**Chlordecone (5 µM, 24 h) versus vehicle in a HepaRG time-course experiment**

Chlordecone is a persistent organochlorine pesticide that is hepatotoxic in animals and humans. Differentiated HepaRG hepatocyte-like cells were exposed to 5 µM chlordecone or to DMSO vehicle and harvested at 24 h, as part of a time-course experiment.

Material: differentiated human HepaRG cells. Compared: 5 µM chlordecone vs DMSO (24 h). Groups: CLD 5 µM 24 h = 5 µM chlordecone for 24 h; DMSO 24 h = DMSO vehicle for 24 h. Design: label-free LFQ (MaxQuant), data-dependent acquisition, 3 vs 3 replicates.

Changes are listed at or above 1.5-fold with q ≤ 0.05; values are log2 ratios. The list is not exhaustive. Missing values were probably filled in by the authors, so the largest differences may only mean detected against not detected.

Of 2391 proteins compared, 1 was higher and 4 lower in “CLD 5 µM 24 h” than in “DMSO 24 h”.

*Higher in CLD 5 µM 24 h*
- CYP51A1 [Q16850]; +0.8, 3/3 agree

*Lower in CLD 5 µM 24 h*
- SCD [O00767]; -1.0, 3/3 agree
- SEPTIN9 [Q9UHD8]; -1.0, 3/3 agree
- SEPTIN7 [Q16181]; -0.9, 3/3 agree
- SEPTIN2 [Q15019]; -0.7, 3/3 agree

SEPTIN2, SEPTIN7 and SEPTIN9 are lower with chlordecone. CYP51A1, an enzyme of cholesterol biosynthesis, is higher and stearoyl-CoA desaturase is lower, pointing to altered lipid and sterol metabolism.